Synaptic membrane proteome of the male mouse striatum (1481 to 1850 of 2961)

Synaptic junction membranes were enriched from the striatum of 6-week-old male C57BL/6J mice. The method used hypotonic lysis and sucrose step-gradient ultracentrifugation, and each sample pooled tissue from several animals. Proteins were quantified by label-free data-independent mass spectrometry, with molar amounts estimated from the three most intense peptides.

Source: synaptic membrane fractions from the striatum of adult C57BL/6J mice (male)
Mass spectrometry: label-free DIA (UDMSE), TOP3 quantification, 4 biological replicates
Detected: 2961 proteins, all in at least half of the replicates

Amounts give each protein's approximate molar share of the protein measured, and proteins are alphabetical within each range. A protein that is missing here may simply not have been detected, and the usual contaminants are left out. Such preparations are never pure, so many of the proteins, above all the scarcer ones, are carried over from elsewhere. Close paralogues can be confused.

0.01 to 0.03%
symbol	description	known_location
Abhd10	Palmitoyl-protein thioesterase ABHD10, mitochondrial	mitochondrion
Abi2	Abl interactor 2	cell projection and lamellipodium
Acat2	Acetyl-CoA acetyltransferase, cytosolic	cytoplasm and cytosol
Aco1	Cytoplasmic aconitate hydratase	cytoplasm and cytosol
Acot11	Acyl-coenzyme A thioesterase 11	mitochondrion and cytoplasm
Acot2	Acyl-coenzyme A thioesterase 2, mitochondrial	mitochondrion
Acsl4	Long-chain-fatty-acid--CoA ligase 4	mitochondrion and peroxisome
Actr10	Actin-related protein 10	cytoplasm and cytoskeleton
Adam11	Disintegrin and metalloproteinase domain-containing protein 11	presynaptic cell membrane and perikaryon
Adcy2	Adenylate cyclase type 2	membrane and cell membrane
Adcy6	Adenylate cyclase type 6	cell membrane and cell projection
Adgrb1	Adhesion G protein-coupled receptor B1	cell membrane and cell projection
Agfg1	Arf-GAP domain and FG repeat-containing protein 1	nucleus and cytoplasmic vesicle
Agpat3	1-acyl-sn-glycerol-3-phosphate acyltransferase gamma	endoplasmic reticulum and nucleus
Ahi1	Jouberin	cytoplasm and cytoskeleton
Ahsa1	Activator of 90 kDa heat shock protein ATPase homolog 1	cytoplasm and cytosol
Ak1	Adenylate kinase isoenzyme 1	cytoplasm
Ak4	Adenylate kinase 4, mitochondrial	mitochondrion
Akap7	A-kinase anchor protein 7 isoform gamma	nucleus and cytoplasm
Akr1b1	Aldo-keto reductase family 1 member B1	cytoplasm
Alyref	THO complex subunit 4	nucleus and cytoplasm
Anxa2	Annexin A2	secreted and extracellular space
Ap3m2	AP-3 complex subunit mu-2	Golgi and cytoplasmic vesicle membrane
Apex1	DNA repair nuclease/redox regulator APEX1	nucleus and nucleolus
Arf4	ADP-ribosylation factor 4	Golgi and membrane
Arfgap2	ADP-ribosylation factor GTPase-activating protein 2	cytoplasm and Golgi
Arhgap33	Rho GTPase-activating protein 33	cell membrane
Arhgap39	Rho GTPase-activating protein 39	nucleus
Arhgef7	Rho guanine nucleotide exchange factor 7	cell junction and focal adhesion
Arpc5l	Actin-related protein 2/3 complex subunit 5-like protein	cytoplasm and cytoskeleton
Asic1	Acid-sensing ion channel 1	cell membrane and postsynaptic cell membrane
Atp2a1	Sarcoplasmic/endoplasmic reticulum calcium ATPase 1	endoplasmic reticulum and sarcoplasmic reticulum membrane
Atp6v1f	V-type proton ATPase subunit F	cytoplasmic vesicle and secretory vesicle
Atp6v1g1	V-type proton ATPase subunit G 1	apical cell membrane
Atr	Serine/threonine-protein kinase ATR	nucleus and chromosome
Bcan	Brevican core protein	secreted and extracellular space
Bcat1	Branched-chain-amino-acid aminotransferase, cytosolic	cytoplasm
Bcl9l	B-cell CLL/lymphoma 9-like protein	nucleus
Birc6	Dual E2 ubiquitin-conjugating enzyme/E3 ubiquitin-protein ligase BIRC6	Golgi and endosome
Bnip3l	BCL2/adenovirus E1B 19 kDa protein-interacting protein 3-like	nucleus and endoplasmic reticulum
Brsk2	Serine/threonine-protein kinase BRSK2	cytoplasm and cytoskeleton
Cacna1b	Voltage-dependent N-type calcium channel subunit alpha-1B	membrane
Camkk2	Calcium/calmodulin-dependent protein kinase kinase 2	nucleus and cytoplasm
Camlg	Guided entry of tail-anchored proteins factor CAMLG	endoplasmic reticulum
Capn5	Calpain-5	
Cbr4	3-oxoacyl-[acyl-carrier-protein] reductase	mitochondrion
Ccdc47	PAT complex subunit CCDC47	endoplasmic reticulum and rough endoplasmic reticulum membrane
Ccdc51	Mitochondrial potassium channel	mitochondrion
Ccdc88c	Protein Daple	cytoplasm and cell junction
Cd82	CD82 antigen	cell membrane and cytoplasmic vesicle
Cdc42bpb	Serine/threonine-protein kinase MRCK beta	cytoplasm and cell membrane
Cdipt	CDP-diacylglycerol--inositol 3-phosphatidyltransferase	endoplasmic reticulum and cell membrane
Cdk18	Cyclin-dependent kinase 18	
Cdkl5	Cyclin-dependent kinase-like 5	nucleus and cytoplasm
Cenpv	Centromere protein V	chromosome and centromere
Cep162	Centrosomal protein of 162 kDa	cytoplasm and cytoskeleton
Cep170b	Centrosomal protein of 170 kDa protein B	cytoplasm and cytoskeleton
Cfl2	Cofilin-2	nucleus and cytoplasm
Chd1	Chromodomain-helicase-DNA-binding protein 1	nucleus and cytoplasm
Chd2	Chromodomain-helicase-DNA-binding protein 2	nucleus
Chordc1	Cysteine and histidine-rich domain-containing protein 1	
Cldn10	Claudin-10	cell junction and tight junction
Clpb	Mitochondrial disaggregase	mitochondrion
Cnr1	Cannabinoid receptor 1	cell membrane and mitochondrion
Cntfr	Ciliary neurotrophic factor receptor subunit alpha	cell membrane
Cntn2	Contactin-2	cell membrane
Coasy	Bifunctional coenzyme A synthase	cytoplasm and mitochondrion
Cops4	COP9 signalosome complex subunit 4	cytoplasm and nucleus
Cops6	COP9 signalosome complex subunit 6	cytoplasm and nucleus
Cops8	COP9 signalosome complex subunit 8	cytoplasm and nucleus
Cotl1	Coactosin-like protein	cytoplasm and cytoskeleton
Cplane1	Ciliogenesis and planar polarity effector 1	membrane and cell projection
Cpne5	Copine-5	perikaryon and cell projection
Creld1	Protein disulfide isomerase Creld1	membrane
Cryzl2	Quinone oxidoreductase-like protein 2	
Cspg5	Chondroitin sulfate proteoglycan 5	cell membrane and synaptic cell membrane
Cst3	Cystatin-C	secreted
Ctsb	Cathepsin B	lysosome and melanosome
Cxadr	Coxsackievirus and adenovirus receptor homolog	cell membrane and basolateral cell membrane
Dagla	Diacylglycerol lipase-alpha	cell membrane and cell projection
Dctn2	Dynactin subunit 2	cytoplasm and cytoskeleton
Ddah1	N(G),N(G)-dimethylarginine dimethylaminohydrolase 1	
Ddx3x	ATP-dependent RNA helicase DDX3X	cell membrane and nucleus
Dhrs7b	Dehydrogenase/reductase SDR family member 7B	endoplasmic reticulum
Diras1	GTP-binding protein Di-Ras1	cell membrane
Dmd	Dystrophin	cell membrane and sarcolemma
Dnah17	Dynein axonemal heavy chain 17	cytoplasm and cytoskeleton
Dnajb1	DnaJ homolog subfamily B member 1	cytoplasm and nucleus
Dnajb4	DnaJ homolog subfamily B member 4	cytoplasm and cell membrane
Dnajb6	DnaJ homolog subfamily B member 6	cytoplasm and perinuclear region
Dnm2	Dynamin-2	cytoplasm and cytoskeleton
Dnpep	Aspartyl aminopeptidase	cytoplasm
Dock3	Dedicator of cytokinesis protein 3	cytoplasm
Dock4	Dedicator of cytokinesis protein 4	cell membrane and cytoplasm
Dstn	Destrin	
Dtna	Dystrobrevin alpha	cytoplasm and synapse
Eef1d	Elongation factor 1-delta	nucleus
Elavl1	ELAV-like protein 1	cytoplasm and nucleus
Elfn1	Protein ELFN1	membrane and cell projection
Elmo2	Engulfment and cell motility protein 2	cytoplasm and cytosol
Elmod1	ELMO domain-containing protein 1	
Emc10	ER membrane protein complex subunit 10	secreted and endoplasmic reticulum
Emc3	ER membrane protein complex subunit 3	endoplasmic reticulum
Emc4	ER membrane protein complex subunit 4	endoplasmic reticulum
Epb41l2	Band 4.1-like protein 2	cytoplasm and cytoskeleton
Epn1	Epsin-1	cytoplasm and cell membrane
Epn2	Epsin-2	cytoplasm
Eps15l1	Epidermal growth factor receptor substrate 15-like 1	cell membrane and nucleus
Erc1	ELKS/Rab6-interacting/CAST family member 1	cytoplasm and cytoskeleton
Ergic1	Endoplasmic reticulum-Golgi intermediate compartment protein 1	endoplasmic reticulum and Golgi
Exoc1	Exocyst complex component 1	midbody and midbody ring
Exph5	Exophilin-5	
Fam177a1	Protein FAM177A1	
Farsa	Phenylalanine--tRNA ligase alpha subunit	cytoplasm
Fat2	Protocadherin Fat 2	cell membrane and cell junction
Fermt2	Fermitin family homolog 2	cytoplasm and cell cortex
Fkbp3	Peptidyl-prolyl cis-trans isomerase FKBP3	nucleus
Gabra3	Gamma-aminobutyric acid receptor subunit alpha-3	postsynaptic cell membrane and cell membrane
Gabra5	Gamma-aminobutyric acid receptor subunit alpha-5	postsynaptic cell membrane and cell membrane
Gas7	Growth arrest-specific protein 7	cytoplasm
Gcdh	Glutaryl-CoA dehydrogenase, mitochondrial	mitochondrion
Gfm1	Elongation factor G, mitochondrial	mitochondrion
Glod4	Glyoxalase domain-containing protein 4	mitochondrion
Gnat3	Guanine nucleotide-binding protein G(t) subunit alpha-3	cytoplasm
Gnl1	Guanine nucleotide-binding protein-like 1	
Gpc1	Glypican-1	cell membrane and endosome
Gprin3	G protein-regulated inducer of neurite outgrowth 3	
Grm1	Metabotropic glutamate receptor 1	cell membrane and postsynaptic cell membrane
Grpel1	GrpE protein homolog 1, mitochondrial	mitochondrion
Gsr	Glutathione reductase, mitochondrial	mitochondrion and cytoplasm
Gucy1b1	Guanylate cyclase soluble subunit beta-1	cytoplasm
Gvin1	Interferon-induced very large GTPase 1	cytoplasm and cytosol
Hdhd2	Haloacid dehalogenase-like hydrolase domain-containing protein 2	
Hdhd3	Haloacid dehalogenase-like hydrolase domain-containing protein 3	
Hivep1	Zinc finger protein 40	nucleus
Hmcn1	Hemicentin-1	secreted and extracellular space
Hnrnpll	Heterogeneous nuclear ribonucleoprotein L-like	
Hsd17b11	Estradiol 17-beta-dehydrogenase 11	endoplasmic reticulum and lipid droplet
Ildr2	Immunoglobulin-like domain-containing receptor 2	endoplasmic reticulum and cell junction
Ilf2	Interleukin enhancer-binding factor 2	nucleus and nucleolus
Impact	Protein IMPACT	cytoplasm
Inf2	Inverted formin-2	cytoplasm and perinuclear region
Itgb1	Integrin beta-1	cell membrane and cell projection
Itm2b	Integral membrane protein 2B	Golgi and cell membrane
Kbtbd11	Kelch repeat and BTB domain-containing protein 11	
Kgd4	Alpha-ketoglutarate dehydrogenase component 4	mitochondrion
Kiaa1671	Uncharacterized protein KIAA1671	
Kif21a	Kinesin-like protein KIF21A	cytoplasm and cytoskeleton
Kif2b	Kinesin-like protein KIF2B	cytoplasm and cytoskeleton
Kif5b	Kinesin-1 heavy chain	cytoplasm and cytoskeleton
Kif5c	Kinesin heavy chain isoform 5C	cytoplasm and cytoskeleton
Lamc1	Laminin subunit gamma-1	secreted and extracellular space
Lgi3	Leucine-rich repeat LGI family member 3	secreted and cytoplasmic vesicle
Lman2	Vesicular integral-membrane protein VIP36	Golgi
Lmtk3	Serine/threonine-protein kinase LMTK3	membrane and cell projection
Lrrc4b	Leucine-rich repeat-containing protein 4B	membrane and presynaptic cell membrane
Lyrm4	LYR motif-containing protein 4	mitochondrion and nucleus
M6pr	Cation-dependent mannose-6-phosphate receptor	lysosome
Mapk10	Mitogen-activated protein kinase 10	cytoplasm and membrane
Mapk3	Mitogen-activated protein kinase 3	cytoplasm and nucleus
Mapk8ip3	C-Jun-amino-terminal kinase-interacting protein 3	cytoplasm and Golgi
Mapre3	Microtubule-associated protein RP/EB family member 3	cytoplasm and cytoskeleton
Marcksl1	MARCKS-related protein	cytoplasm and cytoskeleton
Mark1	Serine/threonine-protein kinase MARK1	cell membrane and cytoplasm
Mast3	Microtubule-associated serine/threonine-protein kinase 3	cytoplasm
Mblac2	Acyl-coenzyme A thioesterase MBLAC2	endoplasmic reticulum and cell membrane
Mctp1	Multiple C2 and transmembrane domain-containing protein 1	cytoplasmic vesicle and secretory vesicle
Mdga2	MAM domain-containing glycosylphosphatidylinositol anchor protein 2	cell membrane
Mecp2	Methyl-CpG-binding protein 2	nucleus
Mical3	[F-actin]-monooxygenase MICAL3	cytoplasm and cell cortex
Mif	Macrophage migration inhibitory factor	secreted and cytoplasm
Mmut	Methylmalonyl-CoA mutase, mitochondrial	mitochondrion and cytoplasm
Mob4	MOB-like protein phocein	cytoplasm and perinuclear region
Mras	Ras-related protein M-Ras	cell membrane
Mrpl12	Large ribosomal subunit protein bL12m	mitochondrion
Mrpl15	Large ribosomal subunit protein uL15m	mitochondrion
Mrpl23	Large ribosomal subunit protein uL23m	mitochondrion
Mrpl37	Large ribosomal subunit protein mL37	mitochondrion
Mrpl39	Large ribosomal subunit protein mL39	mitochondrion
Mrps27	Small ribosomal subunit protein mS27	cytoplasm and mitochondrion
Mrrf	Ribosome-recycling factor, mitochondrial	mitochondrion
Msn	Moesin	cell membrane and cytoplasm
Mx1	Interferon-induced GTP-binding protein Mx1	cytoplasm and nucleus
Myh7b	Myosin-7B	membrane
Myo10	Unconventional myosin-X	cytoplasm and cytosol
Myo6	Unconventional myosin-VI	Golgi and nucleus
Naip5	Baculoviral IAP repeat-containing protein 1e	
Nav1	Neuron navigator 1	cytoplasm and cytoskeleton
Ncan	Neurocan core protein	secreted
Ncln	BOS complex subunit NCLN	endoplasmic reticulum
Ndufaf3	NADH dehydrogenase [ubiquinone] 1 alpha subcomplex assembly factor 3	nucleus and mitochondrion
Necap1	Adaptin ear-binding coat-associated protein 1	cytoplasmic vesicle and clathrin-coated vesicle membrane
Nipsnap3b	Protein NipSnap homolog 3B	cytoplasm and cytosol
Nlgn1	Neuroligin-1	cell membrane and postsynaptic density
Nme2	Nucleoside diphosphate kinase B	cytoplasm and cell projection
Nmt1	Glycylpeptide N-tetradecanoyltransferase 1	cytoplasm and cytosol
Nono	Non-POU domain-containing octamer-binding protein	nucleus and nucleolus
Nploc4	Nuclear protein localization protein 4 homolog	cytoplasm and cytosol
Nptx1	Neuronal pentraxin-1	secreted and cytoplasmic vesicle
Nptxr	Neuronal pentraxin receptor	membrane
Nrxn2	Neurexin-2	presynaptic cell membrane
Nsd1	Histone-lysine N-methyltransferase, H3 lysine-36 specific	nucleus and chromosome
Ntrk3	NT-3 growth factor receptor	membrane
Ofd1	Centriole and centriolar satellite protein OFD1	cytoplasm and cytoskeleton
Ola1	Obg-like ATPase 1	cytoplasm and nucleus
Olfm2	Noelin-2	secreted and synapse
Oxr1	Oxidation resistance protein 1	mitochondrion and nucleus
P4hb	Protein disulfide-isomerase	endoplasmic reticulum and melanosome
Pa2g4	Proliferation-associated protein 2G4	cytoplasm and nucleus
Pabpc1	Polyadenylate-binding protein 1	cytoplasm and stress granule
Paics	Bifunctional phosphoribosylaminoimidazole carboxylase/phosphoribosylaminoimidazole succinocarboxamide synthetase	
Pak1	Serine/threonine-protein kinase PAK 1	cytoplasm and cell junction
Pals2	Protein PALS2	membrane
Pcbp3	Poly(rC)-binding protein 3	cytoplasm
Pcyox1l	Prenylcysteine oxidase 1-like	secreted
Pde4d	3',5'-cyclic-AMP phosphodiesterase 4D	cytoplasm and membrane
Pdia4	Protein disulfide-isomerase A4	endoplasmic reticulum and melanosome
Pdk1	[Pyruvate dehydrogenase (acetyl-transferring)] kinase isozyme 1, mitochondrial	mitochondrion
Pdp1	[Pyruvate dehydrogenase [acetyl-transferring]]-phosphatase 1, mitochondrial	mitochondrion
Pdpk1	3-phosphoinositide-dependent protein kinase 1	cytoplasm and nucleus
Pgam5	Serine/threonine-protein phosphatase PGAM5, mitochondrial	mitochondrion
Pgs1	CDP-diacylglycerol--glycerol-3-phosphate 3-phosphatidyltransferase, mitochondrial	mitochondrion
Pik3r1	Phosphatidylinositol 3-kinase regulatory subunit alpha	
Pin1	Peptidyl-prolyl cis-trans isomerase NIMA-interacting 1	nucleus and cytoplasm
Pip4k2c	Phosphatidylinositol 5-phosphate 4-kinase type-2 gamma	endoplasmic reticulum and cytoplasm
Pitpnm1	Membrane-associated phosphatidylinositol transfer protein 1	cytoplasm and Golgi
Pld3	5'-3' exonuclease PLD3	endoplasmic reticulum and lysosome
Plpbp	Pyridoxal phosphate homeostasis protein	
Plppr3	Phospholipid phosphatase-related protein type 3	membrane
Ppm1h	Protein phosphatase 1H	nucleus and cytoplasm
Ppp2r5c	Serine/threonine-protein phosphatase 2A 56 kDa regulatory subunit gamma isoform	nucleus and chromosome
Ppp5c	Serine/threonine-protein phosphatase 5	nucleus and cytoplasm
Praf2	PRA1 family protein 2	endosome membrane
Prkaa2	5'-AMP-activated protein kinase catalytic subunit alpha-2	cytoplasm and nucleus
Prps1	Ribose-phosphate pyrophosphokinase 1	
Psat1	Phosphoserine aminotransferase	
Psma2	Proteasome subunit alpha type-2	cytoplasm and nucleus
Psma4	Proteasome subunit alpha type-4	cytoplasm and nucleus
Psma7	Proteasome subunit alpha type-7	cytoplasm and nucleus
Psmb1	Proteasome subunit beta type-1	cytoplasm and nucleus
Psmb2	Proteasome subunit beta type-2	cytoplasm and nucleus
Psmb3	Proteasome subunit beta type-3	cytoplasm and nucleus
Psmc2	26S proteasome regulatory subunit 7	cytoplasm
Psmd1	26S proteasome non-ATPase regulatory subunit 1	
Psmd3	26S proteasome non-ATPase regulatory subunit 3	
Ptk2b	Protein-tyrosine kinase 2-beta	cytoplasm and perinuclear region
Ptpra	Receptor-type tyrosine-protein phosphatase alpha	cell membrane and cell junction
Ptprf	Receptor-type tyrosine-protein phosphatase F	membrane
Pycr2	Pyrroline-5-carboxylate reductase 2	cytoplasm and mitochondrion
Rab23	Ras-related protein Rab-23	cell membrane and cytoplasm
Rab24	Ras-related protein Rab-24	cytoplasm and cytosol
Rab3gap1	Rab3 GTPase-activating protein catalytic subunit	cytoplasm and endoplasmic reticulum
Rap2c	Ras-related protein Rap-2c	cytoplasm and recycling endosome membrane
Rasal1	RasGAP-activating-like protein 1	
Rdh14	Retinol dehydrogenase 14	
Reep5	Receptor expression-enhancing protein 5	endoplasmic reticulum and sarcoplasmic reticulum membrane
Rell2	RELT-like protein 2	cell membrane
Rem2	GTP-binding protein REM 2	cell membrane
Rfc1	Replication factor C subunit 1	nucleus
Rgs20	Regulator of G-protein signaling 20	membrane and nucleus
Rhot2	Mitochondrial Rho GTPase 2	mitochondrion
Rimbp2	RIMS-binding protein 2	cell membrane and synapse
Rnf14	E3 ubiquitin-protein ligase RNF14	cytoplasm and nucleus
Rpl23a	Large ribosomal subunit protein uL23	cytoplasm and nucleus
Rpl35a	Large ribosomal subunit protein eL33	cytoplasm
Rps15	Small ribosomal subunit protein uS19	cytoplasm
Rps25	Small ribosomal subunit protein eS25	cytoplasm
Rps26	Small ribosomal subunit protein eS26	cytoplasm and cytosol
Rps7	Small ribosomal subunit protein eS7	cytoplasm and cytoskeleton
Rras2	Ras-related protein R-Ras2	cell membrane and Golgi
Sars1	Serine--tRNA ligase, cytoplasmic	cytoplasm and nucleus
Sars2	Serine--tRNA ligase, mitochondrial	mitochondrion
Scn4b	Sodium channel regulatory subunit beta-4	cell membrane
Sec23a	Protein transport protein Sec23A	cytoplasmic vesicle and copii-coated vesicle membrane
Sec62	Translocation protein SEC62	endoplasmic reticulum
Septin14	Septin-14	cytoplasm and cytoskeleton
Sfpq	Splicing factor, proline- and glutamine-rich	nucleus and cytoplasm
Sgip1	SH3-containing GRB2-like protein 3-interacting protein 1	membrane and clathrin-coated pit
Sh2d5	SH2 domain-containing protein 5	postsynaptic density
Sh3glb2	Endophilin-B2	cytoplasm
Shmt2	Serine hydroxymethyltransferase, mitochondrial	mitochondrion and cytoplasm
Sik3	Serine/threonine-protein kinase SIK3	cytoplasm
Slc12a6	Solute carrier family 12 member 6	cell membrane and basolateral cell membrane
Slc1a1	Excitatory amino acid transporter 3	cell membrane and apical cell membrane
Slc30a3	Probable proton-coupled zinc antiporter SLC30A3	cytoplasmic vesicle and secretory vesicle
Slc4a7	Sodium bicarbonate cotransporter 3	basolateral cell membrane and apical cell membrane
Smap1	Stromal membrane-associated protein 1	cell membrane
Smarca5	SWI/SNF-related matrix-associated actin-dependent regulator of chromatin subfamily A member 5	nucleus and chromosome
Snrpd1	Small nuclear ribonucleoprotein Sm D1	cytoplasm and cytosol
Spata2l	Spermatogenesis-associated protein 2-like protein	
Speg	Striated muscle-specific serine/threonine-protein kinase	nucleus
Spen	Msx2-interacting protein	nucleus
Spg11	Spatacsin	cytoplasm and cytosol
Spg7	Mitochondrial inner membrane m-AAA protease component paraplegin	mitochondrion
Spta1	Spectrin alpha chain, erythrocytic 1	cytoplasm and cytoskeleton
Srgap3	SLIT-ROBO Rho GTPase-activating protein 3	
Srp68	Signal recognition particle subunit SRP68	cytoplasm and nucleus
Stip1	Stress-induced-phosphoprotein 1	cytoplasm and nucleus
Stk11	Serine/threonine-protein kinase STK11	nucleus and cytoplasm
Stmn1	Stathmin	cytoplasm and cytoskeleton
Strn	Striatin	cytoplasm and membrane
Stxbp3	Syntaxin-binding protein 3	cytoplasm and cytosol
Suox	Sulfite oxidase, mitochondrial	mitochondrion
Synm	Synemin	cytoplasm and cytoskeleton
Taf1	Transcription initiation factor TFIID subunit 1	nucleus
Tbc1d10b	TBC1 domain family member 10B	cytoplasm
Tbrg4	FAST kinase domain-containing protein 4	mitochondrion
Tecpr1	Tectonin beta-propeller repeat-containing protein 1	cytoplasmic vesicle and autophagosome membrane
Tenm2	Teneurin-2	cell membrane and presynaptic cell membrane
Tfrc	Transferrin receptor protein 1	cell membrane and melanosome
Thnsl1	Threonine synthase-like 1	
Timm10b	Mitochondrial import inner membrane translocase subunit Tim10 B	mitochondrion
Timm23	Mitochondrial import inner membrane translocase subunit Tim23	mitochondrion
Tm9sf2	Transmembrane 9 superfamily member 2	endosome membrane and Golgi
Tmem143	Transmembrane protein 143	membrane
Tmem30a	Cell cycle control protein 50A	membrane and cell membrane
Tmem33	Transmembrane protein 33	endoplasmic reticulum and melanosome
Tmod1	Tropomodulin-1	cytoplasm and cytoskeleton
Tmx1	Thioredoxin-related transmembrane protein 1	endoplasmic reticulum and mitochondrion
Tmx4	Thioredoxin-related transmembrane protein 4	nucleus and endoplasmic reticulum
Tpm3	Tropomyosin alpha-3 chain	cytoplasm and cytoskeleton
Tpp2	Tripeptidyl-peptidase 2	cytoplasm and nucleus
Tppp3	Tubulin polymerization-promoting protein family member 3	cytoplasm and cytoskeleton
Tprg1l	Tumor protein p63-regulated gene 1-like protein	cytoplasmic vesicle and secretory vesicle
Tpt1	Translationally-controlled tumor protein	cytoplasm
Trim3	Tripartite motif-containing protein 3	cytoplasm and early endosome
Tsfm	Elongation factor Ts, mitochondrial	mitochondrion
Ttc19	Tetratricopeptide repeat protein 19, mitochondrial	mitochondrion
Tuba8	Tubulin alpha-8 chain	cytoplasm and cytoskeleton
Twf1	Twinfilin-1	cytoplasm and cytoskeleton
Twf2	Twinfilin-2	cytoplasm and cytoskeleton
Ube2v2	Ubiquitin-conjugating enzyme E2 variant 2	
Urb1	Nucleolar pre-ribosomal-associated protein 1	nucleus and nucleolus
Vamp1	Vesicle-associated membrane protein 1	cytoplasmic vesicle and secretory vesicle
Vars1	Valine--tRNA ligase	
Vcan	Versican core protein	secreted and extracellular space
Vcpip1	Deubiquitinating protein VCPIP1	nucleus and cytoplasm
Vps13b	Intermembrane lipid transfer protein VPS13B	recycling endosome membrane and cytoplasmic vesicle
Vps29	Vacuolar protein sorting-associated protein 29	cytoplasm and membrane
Vps45	Vacuolar protein sorting-associated protein 45	Golgi and endosome membrane
Vti1b	Vesicle transport through interaction with t-SNAREs homolog 1B	early endosome membrane and late endosome membrane
Wdfy3	WD repeat and FYVE domain-containing protein 3	nucleus and cytoplasm
Yars1	Tyrosine--tRNA ligase, cytoplasmic	cytoplasm and nucleus
Znf318	Zinc finger protein 318	nucleus
Znf365	Protein ZNF365	cytoplasm and cytoskeleton

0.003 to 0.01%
symbol	description	known_location
Ahcy	Adenosylhomocysteinase	cytoplasm and melanosome
C5	Complement C5	secreted and target cell membrane
Cmpk1	UMP-CMP kinase	nucleus and cytoplasm
Csmd1	CUB and sushi domain-containing protein 1	membrane
Ephx1	Epoxide hydrolase 1	microsome membrane and endoplasmic reticulum
Fam171b	Protein FAM171B	cytoplasmic granule and membrane
Frrs1l	DOMON domain-containing protein FRRS1L	cell membrane and synapse
Gria4	Glutamate receptor 4	cell membrane and postsynaptic cell membrane
Lpgat1	Acyl-CoA:lysophosphatidylglycerol acyltransferase 1	endoplasmic reticulum
Luzp1	Leucine zipper protein 1	cytoplasm and cytoskeleton
Lypd1	Ly6/PLAUR domain-containing protein 1	cell membrane
Mrpl9	Large ribosomal subunit protein bL9m	mitochondrion
Mtdh	Protein LYRIC	endoplasmic reticulum and nucleus
Nadk2	NAD kinase 2, mitochondrial	mitochondrion
Pars2	Probable proline--tRNA ligase, mitochondrial	mitochondrion
Ppp1r9b	Neurabin-2	cytoplasm and cytoskeleton
Ptprn2	Receptor-type tyrosine-protein phosphatase N2	cytoplasmic vesicle and secretory vesicle membrane
Rab15	Ras-related protein Rab-15	cell membrane
Rheb	GTP-binding protein Rheb	endomembrane system and lysosome
Sema4d	Semaphorin-4D	cell membrane
Snca	Alpha-synuclein	cytoplasm and membrane
Sort1	Sortilin	Golgi and endosome membrane
Tex15	Testis-expressed protein 15	cytoplasm and nucleus
Vps51	Vacuolar protein sorting-associated protein 51 homolog	Golgi and recycling endosome
Xpnpep3	Xaa-Pro aminopeptidase 3	mitochondrion and cytoplasm